Arabidopsis thaliana CARK1 – Receptor-like cytoplasmic kinase 1

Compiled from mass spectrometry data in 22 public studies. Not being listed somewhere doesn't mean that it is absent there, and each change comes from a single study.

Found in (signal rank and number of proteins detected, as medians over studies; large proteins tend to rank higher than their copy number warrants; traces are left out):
  leaf epidermis; no. 1500 of 3700 (1 study)
  seed; no. 2600 of 7800 (1 study)
  root; no. 2200 of 5700 (6 studies, 1400 to 3700)
  shoot; no. 2100 of 4400 (5 studies, 1400 to 3500)
  seedling; no. 2600 of 6300 (3 studies, 2600 to 4400)
  leaf epidermis (Arabidopsis thaliana with Fusarium graminearum); no. 1900 of 3600 (1 study)
  whole plant; no. 2600 of 5600 (4 studies, 1300 to 3100)
  leaf; no. 2400 of 4000 (2 studies, 2400 to 2500)
  cell suspension culture; no. 3200 of 4800 (1 study)

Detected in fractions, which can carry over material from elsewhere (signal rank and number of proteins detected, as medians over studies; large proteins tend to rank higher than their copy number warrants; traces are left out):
  root, plasma membrane; no. 460 of 4800 (1 study)
  cultured cells, clathrin-coated vesicles; no. 660 of 3400 (1 study)

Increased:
  whole Arabidopsis thaliana plants | var1-1 mutant vs wild type, under cold stress at 12 °C | 1.5× (n=3)
  Arabidopsis thaliana Col-0 plants | nitrogen starvation vs control with nitrogen | 2× (n=4)
  Arabidopsis thaliana plants | nitrogen starvation vs control with nitrogen, in atg5 knockout | 2× (n=4)
  Arabidopsis thaliana plants | nitrogen starvation vs control with nitrogen, in atg8 nine-gene mutant | 1.7× (n=4)